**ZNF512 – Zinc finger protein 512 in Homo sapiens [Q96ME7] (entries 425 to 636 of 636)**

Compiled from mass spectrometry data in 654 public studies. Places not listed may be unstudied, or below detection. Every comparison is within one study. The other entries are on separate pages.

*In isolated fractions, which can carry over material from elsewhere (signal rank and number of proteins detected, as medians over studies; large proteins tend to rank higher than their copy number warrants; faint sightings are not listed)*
fetal cortex cerebroids, soluble ECM fraction | no. 400 of 2800 (1 study)
REH cells, cell surface | no. 370 of 2300 (1 study)
RS4;11 cells, cell surface | no. 410 of 2600 (1 study)
TOM-1 cells, cell surface | no. 460 of 2300 (1 study)
SEM cells, cell surface | no. 480 of 2400 (1 study)
iPSC-derived cortical neurons, insoluble fraction | no. 560 of 3200 (1 study)
HAP1 cells, nucleus | no. 510 of 2400 (1 study)
BEL-1 cells, cell surface | no. 500 of 2300 (1 study)
foreskin fibroblasts, nucleus | no. 700 of 4500 (1 study)
angular gyrus, sarkosyl-insoluble fraction | no. 920 of 7500 (1 study)
HEK293F cells, nucleus | no. 780 of 5100 (1 study)
U2OS cells, chromatin | no. 670 of 3600 (2 studies, 360 to 980)
BLaER1 cells, chromatin | no. 820 of 4800 (1 study)
HEK293 cells, Sarkosyl-soluble fraction | no. 720 of 3300 (1 study)
KBM-7 cells, chromatin | no. 710 of 3200 (1 study)
SUP-B15 cells, cell surface | no. 610 of 2300 (1 study)
HEK293T cells, microsomes | no. 1000 of 6400 (1 study)
kidney organoids, extracellular matrix | no. 760 of 3500 (1 study)
ARH-77 cells, cell surface | no. 680 of 2500 (1 study)
Huh7 cells, nucleus | no. 910 of 4200 (1 study)
iPSC-derived cardiac fibroblast matrix, decellularized extracellular matrix | no. 1100 of 5700 (1 study)
HEK293 cells, chromatin | no. 1000 of 4500 (1 study)
MDA-MB-231 cells, nucleus | no. 1100 of 4600 (1 study)
HCT116 cells, nucleus | no. 1000 of 3700 (2 studies, 780 to 1300)
NGP cells, plasma membrane | no. 1300 of 5500 (1 study)
glioblastoma cells, mitochondria-associated membranes | no. 2000 of 7500 (1 study)
engineered vascular tissue, ECM-enriched extract (guanidine) | no. 2300 of 7800 (1 study)

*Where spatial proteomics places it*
nucleus | NCI-H1975 cells, NCI-H2009 cells, NCI-H727 cells, HEK293 cells, SGBS preadipocytes
chromatin | U2OS cells, THP-1 cells, A549 cells
nucleus, including nucleolus | HCC827 cells, MCF7 cells, NCI-H322 cells, U251 cells

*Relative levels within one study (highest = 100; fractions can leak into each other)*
HCC1187 cells 100, BT-549 cells 76, HCC1937 cells 74, SK-BR-3 cells 72, down to HCC1954 cells 23
CAL-51 cells 100, T47D cells 78, HCC38 cells 52, MCF7 cells 48, down to MDA-MB-157 cells 26
MDA-MB-453 cells 100, HCC2157 cells 95, MDA-MB-231 cells 86, MDA-MB-468 cells 81, down to HCC1599 cells 29
cortical neurons 100, neural progenitor cells 31
Kupffer cells 100, liver sinusoidal endothelial cells 80, hepatic stellate cells 45, hepatocytes 16
embryoid bodies 100, induced pluripotent stem cells 53, foreskin fibroblasts 48
REH cells cell surface 100, RS4;11 cells cell surface 81, TOM-1 cells cell surface 76, SEM cells cell surface 69, down to BV-173 cells cell surface 19
Kasumi-1 cells 100, MM1 cells 90, RS4;11 cells 89, HEL92.1.7 cells 86, down to SD-1 cells 33
COG-LL-319h cells 100, COG-LL-402h cells 98, REH cells 92, COG-LL-355h cells 91, down to RPMI-8402 cells 27
TT cells 100, KYSE-270 cells 79, COR-L24 cells 53, SU.86.86 cells 33
Jurkat cells 100, SK-N-AS cells 74, HEK293T cells 63, CAL-33 cells 16
U2OS cells 100, HEK293T cells 90, HCT116 cells 85, RPE1 cells 55
SNU-182 cells 100, HuH-6 cells 75, HepG2 cells 65, PH5CH hepatocytes 56, down to Huh7 cells 39
K562 cells 100, Jurkat cells 97, LPS141 cells 65, SK-MEL-147 cells 59, down to NCI-H1975 cells 10
Jurkat cells 100, LNCaP cells 35, U2OS cells 21, HEK293 cells 20, down to MCF7 cells 2
SNU-182 cells 100, Huh-6 cells 75, HepG2 cells 65, PH5CH cells 55, down to Huh7 cells 39
NBL-S cells 100, SH-SY5Y cells 50
astrocytes 100, GIN8 cells 67, GIN28 cells 55, GIN31 cells 44
OVSAHO cells 100, IGROV1 cells 61, NIH:OVCAR-3 cells 59, CaOV3 cells 55, down to JHOC-5 cells 27
fractions of HEK293T cells: microsomes 100, REEP5-positive ER membrane vesicles 44, whole 36
fractions of HEK293T cells: microsomes 100, SEC61b-positive ER membrane vesicles 70, whole 41

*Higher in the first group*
SARS-CoV-2 infection vs mock [primary human brain astrocytes cultured from healthy cortical tissue]: 1.4-fold (n=3)
BT-549 triple-negative breast cancer cells vs non-tumorigenic MCF-10A cells [human BT-549 breast cancer cells vs human MCF-10A breast epithelial cells]: 1.6-fold (n=9)
cortical organoids (IDMA medium) vs undifferentiated iPSCs [10-week cortical organoids differentiated from human induced pluripotent stem cells vs human induced pluripotent stem cells (UCLiOO017-A-1 line)]: 2.6-fold (n=3)
cortical organoids (BrainPhys medium) vs undifferentiated iPSCs [10-week cortical organoids differentiated from human induced pluripotent stem cells vs human induced pluripotent stem cells (UCLiOO017-A-1 line)]: 2.1-fold (n=3)
14 days of differentiation (PBS) vs undifferentiated [human neural stem cells differentiated in culture for 14 days vs human neural stem cells in culture]: 2.3-fold (n=3)
30 days of differentiation vs undifferentiated stem cells [human neocortex-derived neuroepithelial stem cell cultures]: 2-fold (n=3)
60 days of differentiation vs undifferentiated stem cells [human neocortex-derived neuroepithelial stem cell cultures]: 2.4-fold (n=3)
90 days of differentiation vs undifferentiated stem cells [human neocortex-derived neuroepithelial stem cell cultures]: 1.9-fold (n=3)
120 days of differentiation vs undifferentiated stem cells [human neocortex-derived neuroepithelial stem cell cultures]: 1.6-fold (n=2)
embryoid bodies vs iPSCs [embryoid bodies differentiated from human hi12 iPSCs vs human hi12 induced pluripotent stem cells]: 1.9-fold (n=3)
embryoid body differentiation vs undifferentiated stem cells [embryoid bodies differentiated from human H9 embryonic stem cells vs human H9 embryonic stem cells]: 1.4-fold (n=3)
MRPS27 knockout vs wild type [human HEK293 cells]: 1.8-fold (n=4)
chronic heat stress 39 °C for 1 day vs 37 °C, wild type [human HEK293T cells]: 1.6-fold (n=3)
cPDS vs untreated [human HEK293T cells]: 1.7-fold (n=5)
Torin2 (24 h) vs DMSO [human HMC3 microglial cells]: 1.6-fold (n=3)
50 µM mitragynine (24 h) vs DMSO vehicle [human HT-29 colorectal adenocarcinoma cells]: 1.7-fold (n=5)
Ngn2-induced neurons (18 days) vs hiPSCs [human hiPSC-derived Ngn2-induced neurons vs human hiPSCs]: 17-fold (n=2)
day 4 vs day 0 of neuronal differentiation [H9 human embryonic stem cells differentiating into induced neurons by NGN2 induction]: 1.5-fold (n=2)
day 6 vs day 0 of neuronal differentiation [H9 human embryonic stem cells differentiating into induced neurons by NGN2 induction]: 1.8-fold (n=2)
day 8 vs day 0 of neuronal differentiation [H9 human embryonic stem cells differentiating into induced neurons by NGN2 induction]: 2.9-fold (n=2)
day 10 vs day 0 of neuronal differentiation [H9 human embryonic stem cells differentiating into induced neurons by NGN2 induction]: 2.9-fold (n=2); this study has 2 more such comparisons
9 days of differentiation vs undifferentiated iPSCs [human iPSC-derived NGN2-induced glial-free excitatory neurons (igNeurons) differentiated from iPSCs]: 2.1-fold (n=3)
day 7 of neuronal induction vs undifferentiated iPSCs [human iPSC-derived cells carrying doxycycline-inducible NGN2, cultured feeder-free]: 4.3-fold (n=3)
day 14 of neuronal induction vs undifferentiated iPSCs [human iPSC-derived cells carrying doxycycline-inducible NGN2, cultured feeder-free]: 4.3-fold (n=3)
iPSC 201B7 vs parental dermal fibroblasts [human induced pluripotent stem cells 201B7 vs human dermal fibroblasts HDF1388 in culture]: 2.2-fold (n=3)
day 7 of neuronal differentiation vs undifferentiated iPSCs [human KOLF2.1J iPSCs differentiated into neurons in culture]: 5.5-fold (n=5)
day 10 of neuronal differentiation vs undifferentiated iPSCs [human KOLF2.1J iPSCs differentiated into neurons in culture]: 2.4-fold (n=5)
day 14 of neuronal differentiation vs undifferentiated iPSCs [human KOLF2.1J iPSCs differentiated into neurons in culture]: 2.2-fold (n=5)
day 21 of neuronal differentiation vs undifferentiated iPSCs [human KOLF2.1J iPSCs differentiated into neurons in culture]: 2.3-fold (n=5)
day 28 of neuronal differentiation vs undifferentiated iPSCs [human KOLF2.1J iPSCs differentiated into neurons in culture]: 3.2-fold (n=5)
day 3 vs day 0 of doxycycline-induced NGN3 differentiation [human NGN3-inducible iPSC-derived neurons (NGN3m line) differentiated in culture]: 1.9-fold (n=3)
day 5 vs day 0 of doxycycline-induced NGN3 differentiation [human NGN3-inducible iPSC-derived neurons (NGN3m line) differentiated in culture]: 4.1-fold (n=3)
day 5 vs day 3 of doxycycline-induced NGN3 differentiation [human NGN3-inducible iPSC-derived neurons (NGN3m line) differentiated in culture]: 1.9-fold (n=3)
day 7 of differentiation vs day 0 iPSCs [human Ff-I01 iPSCs differentiated into hepatocyte-like cells in 2D culture]: 1.5-fold (n=3)
day 9 of differentiation vs day 0 iPSCs [human Ff-I01 iPSCs differentiated into hepatocyte-like cells in 2D culture]: 1.4-fold (n=3)
day 11 of differentiation vs day 0 iPSCs [human Ff-I01 iPSCs differentiated into hepatocyte-like cells in 2D culture]: 2.1-fold (n=3)
day 13 of differentiation vs day 0 iPSCs [human Ff-I01 iPSCs differentiated into hepatocyte-like cells in 2D culture]: 2-fold (n=3)
activation for 6 h vs unstimulated [human Jurkat T cells]: 1.5-fold (n=3)
activation for 18 h vs unstimulated [human Jurkat T cells]: 4.2-fold (n=3)
lymphocyte-rich hepatocellular carcinoma vs adjacent normal tissue [formalin-fixed paraffin-embedded liver tissue from patients with hepatocellular carcinoma]: 1.5-fold (n=13)
MALAT1 knockdown vs negative control [human LM3 hepatocellular carcinoma cells]: 1.8-fold (n=3)
day 15 of differentiation vs day 0, wild type [human LUHMES cells differentiated towards neurons in culture]: 3.9-fold (n=3)
co-culture with neural progenitor cells vs spheroids alone [human MCF-7 breast cancer cells FACS-sorted from 3D spheroids]: 1.3-fold (n=4)
long-term estrogen-deprived (LTED) cells in their own estrogen-free medium vs parental cells in normal medium [human MCF7 breast cancer cells]: 1.7-fold (n=3)
long-term estrogen deprivation vs parental regular medium [human MCF7 breast cancer cells]: 2-fold (n=3)
E14 (1 µM, 18 h) vs DMSO [human MM.1S multiple myeloma cells]: 2-fold (n=4)
crenolanib plus HPI-1 combination vs DMSO control [human MOLM-14 acute myeloid leukemia cells]: 1.3-fold (n=3)
differentiation time point 10 vs time point 1 [human iPSC-derived patterned motor neurons]: 4.3-fold (n=2)
ALKAL2 with lorlatinib vs ALKAL2 alone, 24 h [human NB1 neuroblastoma cells]: 1.4-fold (n=2)
neural progenitor cells vs pluripotent stem cells [neural progenitor cells differentiated from human induced pluripotent stem cells vs human induced pluripotent stem cells]: 4.3-fold (n=6)
5 uM brequinar (24 h) vs DMSO [human PaTu-8988T pancreatic cancer cells]: 1.7-fold (n=3)
STAU1 knockdown vs control [human RD embryonal rhabdomyosarcoma cells]: 1.5-fold (n=3)
day 3 vs day 0 of neuronal induction, 2D culture [human ReNcell neural stem cells differentiated into neurons]: 1.8-fold (n=2)
day 8 vs day 0 of neuronal induction, 2D culture [human ReNcell neural stem cells differentiated into neurons]: 1.8-fold (n=2)
day 8 vs day 0 of neuronal induction, 3D culture [human ReNcell neural stem cells differentiated into neurons]: 1.5-fold (n=2)
day 18 vs day 0 of neuronal induction, 3D culture [human ReNcell neural stem cells differentiated into neurons]: 1.5-fold (n=2)
miR-497-5p mimic vs negative control mimic [human RKO colorectal cancer cells]: 3.2-fold (n=3)
differentiated vs undifferentiated, wild type [human SH-SY5Y neuroblastoma cells]: 1.7-fold (n=3)
4 days vs 0 min of differentiation [human pluripotent stem cells differentiating into cerebral organoids]: 1.3-fold (n=4)
8 days vs 0 min of differentiation [human pluripotent stem cells differentiating into cerebral organoids]: 1.6-fold (n=4)
SW620 vs SW480 cells [human SW620 colorectal adenocarcinoma cells vs human SW480 colorectal adenocarcinoma cells]: 1.4-fold (n=3)
DON vs untreated [human U1 promonocytic cells latently infected with HIV-1]: 1.4-fold (n=3)
DON plus prostratin vs untreated [human U1 promonocytic cells latently infected with HIV-1]: 1.4-fold (n=3)
DON vs untreated [human U937 promonocytic cells]: 1.8-fold (n=3)
DON plus prostratin vs untreated [human U937 promonocytic cells]: 1.9-fold (n=3)
TA shRNA knockdown vs no knockdown, both with doxycycline for 9 days [human WaGa Merkel cell carcinoma cells]: 1.9-fold (n=3)
TA shRNA knockdown vs wild type (10 days) [human WaGa Merkel cell carcinoma cells]: 1.8-fold (n=3)

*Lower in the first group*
long-term zinc treatment vs untreated [human 22Rv1 prostate cancer cells]: 1.6-fold (n=3)
PeS-9 (4 µM, 48 h) vs DMSO vehicle [human 22Rv1 prostate cancer cells]: 2.3-fold (n=3)
bleomycin (60 ug/mL, 72 h) vs DMSO control [human A549 lung adenocarcinoma cells]: 1.6-fold (n=5)
EBV infection (2 days) vs uninfected [primary B cells isolated from human peripheral blood and cultured]: 1.8-fold (n=3)
EBV infection (4 days) vs uninfected [primary B cells isolated from human peripheral blood and cultured]: 4.2-fold (n=3)
EBV infection (7 days) vs uninfected [primary B cells isolated from human peripheral blood and cultured]: 3.9-fold (n=3)
EBV infection (14 days) vs uninfected [primary B cells isolated from human peripheral blood and cultured]: 4.1-fold (n=3)
EBV infection (28 days) vs uninfected [primary B cells isolated from human peripheral blood and cultured]: 3.6-fold (n=3)
24 h after induction vs uninduced, both DMSO vehicle [chromatin fraction of human BLaER1 cells]: 1.9-fold (n=3)
alpha variant SARS-CoV-2 (7 days) vs not infected [human Calu-3 lung adenocarcinoma cells]: 1.3-fold (n=3)
doxycycline-induced EWSR1-FLI1 knockdown vs untreated [human EW-7 Ewing sarcoma cells with doxycycline-inducible EWSR1-FLI1 shRNA]: 1.8-fold (n=3)
BRG1 knockout after 8 months vs early time point [human HCT116 colorectal cancer cells]: 1.5-fold (n=2)
CSC-enriched spheroids in serum-free 3D culture vs adherent parental cells in serum-containing medium [human HCT116 colorectal cancer cells]: 2.4-fold (n=3)
14 days on 3D PDMS scaffolds vs day 0 [CD34-positive hematopoietic stem cells from mobilized peripheral blood of healthy donors, expanded in vitro]: 1.7-fold (n=4)
HCMV infection (72 h) vs mock, in wild-type cells [human HFF-1 foreskin fibroblasts]: 1.6-fold (n=4)
SARS-CoV infection (48 h) vs mock [human Huh7 hepatoma cells]: 1.3-fold (n=3)
Inflachromene (5 days) vs untreated [proliferative early-passage human IMR90 lung fibroblasts]: 1.8-fold (n=3)
induced hepatocytes vs iPSCs, both control [induced hepatocytes differentiated from human iPSCs in culture vs human induced pluripotent stem cells]: 1.8-fold (n=5)
iPSC-derived endothelial cells (day 21) vs undifferentiated iPSCs [human iPSC-derived endothelial cells vs human induced pluripotent stem cells]: 2.5-fold (n=3)
imatinib-resistant ImR vs parental K562, both drug-free [human K562 chronic myeloid leukemia cells and their imatinib-resistant derivative ImR]: 1.5-fold (n=4)
tamoxifen-resistant (TAMR) vs parental, both serum-starved and unstimulated [human MCF7 breast cancer cells]: 3.4-fold (n=3)
palbociclib (7 days) vs DMSO, in serum-containing medium [human MDA-MB-231 breast cancer cells]: 1.3-fold (n=2)
IGF1 supplementation vs none, day 7 of differentiation [primary human myotubes differentiated in culture from skeletal muscle myoblasts in serum-free medium]: 1.6-fold (n=4)
IGF1 supplementation vs none, day 9 of differentiation [primary human myotubes differentiated in culture from skeletal muscle myoblasts in serum-free medium]: 2.2-fold (n=4)
IGF1 supplementation vs none, day 10 of differentiation [primary human myotubes differentiated in culture from skeletal muscle myoblasts in serum-free medium]: 1.9-fold (n=4)
day 10 vs day 1 of differentiation, with IGF1 [primary human myotubes differentiated in culture from skeletal muscle myoblasts in serum-free medium]: 1.9-fold (n=4)
PC3 prostate cancer cells vs benign RWPE-1 cells, both in MEM [human PC3 prostate cancer cells vs human RWPE-1 benign prostate epithelial cells]: quantified only in RWPE-1 MEM (n=3)
JNJ-64619178 plus indisulam (96 h) vs DMSO [human PSN1 pancreatic cancer cells]: 1.6-fold (n=8)
48 h after enzymatic dissociation vs undissociated monolayer [human induced pluripotent stem cell-derived retinal pigment epithelium monolayers]: 1.3-fold (n=3)
palbociclib alone (enlarged) vs palbociclib plus Torin1 for 6 days [human RPE1 cells arrested in G1 with palbociclib]: 2.1-fold (n=3)
PIK3R2 siRNA vs nonspecific siRNA [human SKOV3 ovarian cancer cells]: 1.9-fold (n=3)
temozolomide for 10 days vs untreated [human U251 glioblastoma cells under continuous temozolomide treatment]: 1.5-fold (n=5)
CPSF6 knockdown vs non-silencing control, both at 37 °C [human U-2 OS osteosarcoma cells]: 1.6-fold (n=4)
CPSF6 knockdown vs non-silencing control, both at 39 °C [human U-2 OS osteosarcoma cells]: 1.9-fold (n=4)
1 nM R1881 for 14 h vs DMSO [human VCaP prostate cancer cells after 2 days in hormone-deprived medium]: 1.6-fold (n=3)
reconditioning with whole blood vs decellularized [tissue-engineered human veins]: 1.5-fold (n=15)
etoposide-resistant WERI-ETOR vs parental WERI-RB1 [human WERI-RB1 retinoblastoma cells]: 1.6-fold (n=5)

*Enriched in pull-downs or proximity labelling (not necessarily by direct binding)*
p62 pull-down vs IgG control, untreated cells [anti-p62 immunoprecipitates from human A549 cells vs IgG control immunoprecipitates from human A549 cells]: 3.3-fold (n=4)
EZH2 pull-down vs IgG control [anti-EZH2 pull-downs from human DIPG007 diffuse midline glioma cells vs anti-IgG control pull-downs from human DIPG007 diffuse midline glioma cells]: 2.3-fold (n=3)
guanidine-extracted ECM-enriched fraction vs tissue lysis buffer soluble fraction [engineered vascular tissues (fibrin-based 3D hydrogels) from primary human aortic smooth muscle cells, deglycosylated]: 10-fold (n=7)
UXT BioID vs EGFP BioID, starvation [streptavidin pull-downs of BioID-labelled proteins from human Flp-In T-REx 293 cells]: 2.3-fold (n=3)
anti-FLAG (FLAG-TCF7L1) pull-down vs IgG control [chromatin immunoprecipitates from doxycycline-induced human H9-TCF7L1 embryonic stem cells]: quantified only in FLAG-TCF7L1 (n=3)
SRBD1-HA pull-down vs parental cells without HA tag [anti-HA pull-downs from formaldehyde-crosslinked human HAP1 cells]: 2.2-fold (n=4)
anti-IGF2BP3 pull-down with RNase wash vs control IgG, DMSO vehicle [anti-IGF2BP3 or control IgG immunoprecipitates from human HCT116 cells]: quantified only in IGF2BP3 DMSO RNase (n=3)
ZCCHC4-GFP pull-down vs GFP alone [anti-GFP pull-downs from human HEK293 cells expressing ZCCHC4-GFP vs anti-GFP pull-downs from human HEK293 cells expressing GFP]: 2.8-fold (n=6)
EHMT2-BirA*Flag pull-down vs BirA*Flag alone [streptavidin pull-downs from human HEK293 cells]: 11-fold (n=3)
organic solvent extraction of cross-linked nucleic acid-protein complexes vs total cell lysate [human 293T cells]: 4.4-fold (n=3)
ZBTB11-GFP pull-down vs GFP alone [anti-GFP chromatin pull-downs from human HEK293T cells with doxycycline-induced GFP-tagged protein]: quantified only in ZBTB11-GFP (n=2)
BioID2-MAP4K4 (N-terminal fusion) pull-down vs BioID2 alone [streptavidin pull-downs of biotinylated proteins from human HEK-293T cells expressing BioID2]: 5.7-fold (n=3)
3xFLAG-DIDO1 pull-down vs empty vector [anti-FLAG pull-downs from human HEK293T cells transiently transfected with 3xFLAG constructs]: 7-fold (n=3)
3xFLAG-DIDO2 pull-down vs empty vector [anti-FLAG pull-downs from human HEK293T cells transiently transfected with 3xFLAG constructs]: 5.8-fold (n=3)
3xFLAG-DIDO3 pull-down vs empty vector [anti-FLAG pull-downs from human HEK293T cells transiently transfected with 3xFLAG constructs]: 5.1-fold (n=3)
3xFLAG-DIDO3 ΔSPOC pull-down vs empty vector [anti-FLAG pull-downs from human HEK293T cells transiently transfected with 3xFLAG constructs]: 6.1-fold (n=3)
chromatosome (unmodified H1.2) pull-down vs empty beads [streptavidin-bead pull-downs from human HEK293T cell lysate]: quantified only in chromatosome unmodified (n=3)
TurboID::SQSTM1 pull-down vs TurboID alone [streptavidin pull-downs of biotinylated proteins from human HEK-293T cells transduced with lentiviral constructs]: 2.6-fold (n=4)
MYB ChIP vs IgG ChIP, both DMSO-treated [ChIP pull-downs of crosslinked chromatin from human Jurkat cells]: 6-fold (n=4)
MYB ChIP vs IgG ChIP, both dTAG-treated [ChIP pull-downs of crosslinked chromatin from human Jurkat cells]: 5-fold (n=4)
StcE E447D pull-down vs unenriched lysate [StcE E447D mucin pull-downs from human K562 leukemia cell lysate vs human K562 leukemia cell lysate]: 12-fold (n=3)
H3K9me3-targeted ProtA-Turbo vs IgG-targeted control [streptavidin pull-downs after antibody-targeted ProtA-Turbo biotinylation in human MCF7 cells]: 3.1-fold (n=3)
ERα-Flag BAR without doxycycline vs with doxycycline (ERα-Flag silenced) [anti-Flag BAR pull-downs from human MCF7-Tet-Off cells with inducible ERα-Flag]: 13-fold (n=3)
His6-Max pull-down vs His6-GFP control pull-down [His6-tagged bait pull-downs on m-IMAC columns from human MCF-7 cell lysate]: 3.3-fold (n=3, technical repeats)
EVI1 IP vs IgG IP, in 4x PLASS control cells [anti-EVI1 immunoprecipitates from nuclear lysates of human MUTZ3 cells vs IgG control immunoprecipitates from nuclear lysates of human MUTZ3 cells]: quantified only in EVI1 IP PLASS (n=3)
EVI1 IP vs IgG IP, in 4x PLDLS cells [anti-EVI1 immunoprecipitates from nuclear lysates of human MUTZ3 cells vs IgG control immunoprecipitates from nuclear lysates of human MUTZ3 cells]: quantified only in EVI1 IP PLDLS (n=3)
UVC-irradiated EdU-labelled vs non-irradiated EdU-labelled [anti-EdU/streptavidin pull-downs of repaired chromatin from hTert-immortalised human skin fibroblasts]: 3.6-fold (n=3)
UVC-irradiated EdU-labelled vs UVC-irradiated unlabelled [anti-EdU/streptavidin pull-downs of repaired chromatin from hTert-immortalised human skin fibroblasts]: 3.6-fold (n=3)
GFP-FAM111A wild type with doxycycline vs no doxycycline [GFP-Trap pull-downs from human U2OS cells with doxycycline-inducible GFP-FAM111 constructs]: quantified only in FAM111A WT (n=3)
YFP-PML pull-down vs wild-type control pull-down, both untreated [anti-GFP nanobody pull-downs from nuclear extracts of human U2OS cells]: 2.1-fold (n=4)
YFP-PML pull-down vs wild-type control pull-down, both treated with 1 uM arsenic for 2 h [anti-GFP nanobody pull-downs from nuclear extracts of human U2OS cells]: 3.4-fold (n=4)

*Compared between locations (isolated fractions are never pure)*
late vs early endosomes, infected without amphotericin B [Homo sapiens A549 cells]: 2.3-fold higher (n=3)
nucleus vs cytosol, resting cells [Homo sapiens CD4+ T cells]: 9.4-fold higher (n=3)
cortical plate vs ventricular zone [microdissected layers of human developing neocortex]: 2.1-fold higher (n=4, technical repeats)
nucleus vs cytoplasm in mock-infected cells [Homo sapiens cultured cells]: 250-fold higher (n=4)
FOXJ1-positive vs FOXJ1-negative epithelium [laser-microdissected epithelial cells from human fallopian tube lesions and high-grade serous carcinoma]: 1.6-fold lower (n=25)
foreskin fibroblasts vs HS980 embryonic stem cells [Homo sapiens]: 1.4-fold lower (n=3)
nuclear vs cytoplasmic fraction, mock-infected [Homo sapiens foreskin fibroblasts]: quantified only in Nucleus mock (n=3)
nuclear fraction vs cytoplasmic fraction [Homo sapiens HEK293F cells]: quantified only in nucleus input (n=4)
microsomes vs cell lysate [human HEK293T cells expressing cleavable epitope-tagged REEP5]: 2.7-fold higher (n=3)
microsomes vs cell lysate [human HEK293T cells expressing cleavable epitope-tagged SEC61b]: 2.4-fold higher (n=3)
HUVECs vs iPSCs [Homo sapiens]: 3-fold lower (n=3)
hiPS cells vs HEK293 cells, both carrying inducible KRAB-dCas9 [Homo sapiens]: 2.3-fold lower (n=3)
neurites vs somata, wild-type ZNF804A [Homo sapiens iPSC-derived cortical neurons]: 6.1-fold lower (n=5)
KURAMOCHI vs OVSAHO cells [Homo sapiens]: 2.1-fold lower (n=6)
CD44-negative GLAST-negative oligodendrocyte-like cells vs CD44-positive GLAST-positive astrocyte-like cells [sorted cells of the IDH1-mutant astrocytoma-derived line LGG275 after growth factor withdrawal]: 1.5-fold higher (n=3)
liver sinusoidal endothelial cells vs hepatocytes [Homo sapiens]: 4.3-fold higher (n=3)
monocytes vs CD8+ T cells [Homo sapiens]: 2.9-fold lower (n=4)
nucleus vs cytosol [human neural stem cells]: 2.2-fold higher (n=4)
hSYN1::dTomato+ neurons vs SOX2::EGFP+ progenitors at day 40 [Homo sapiens]: 1.6-fold higher (n=3)
hSYN1::dTomato+ neurons vs SOX2::EGFP+ progenitors at day 60 [Homo sapiens]: 1.4-fold higher (n=3)
hSYN1::dTomato+ neurons vs SOX2::EGFP+ progenitors at day 90 [Homo sapiens]: 1.4-fold higher (n=3)
hSYN1::dTomato+ neurons vs SOX2::EGFP+ progenitors at day 120 [Homo sapiens]: 1.7-fold higher (n=3)
RS4;11 B-ALL cells vs EBV B lymphoblastoid cells [Homo sapiens cell surface]: 2.9-fold higher (n=3)

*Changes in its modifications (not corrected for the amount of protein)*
K100 acetylation (Q96ME7): MS-275 (3 µM, 24 h) vs untreated [human HAP1 cells]: 3-fold higher (n=3)
K119 acetylation (Q96ME7): MS-275 (3 µM, 24 h) vs untreated [human HAP1 cells]: 4.8-fold higher (n=3)
S94 phosphorylation (Q96ME7): vvDD-IL2 vaccinia virus infection vs mock [human PANC-1 pancreatic carcinoma cells]: 1.3-fold lower (n=4)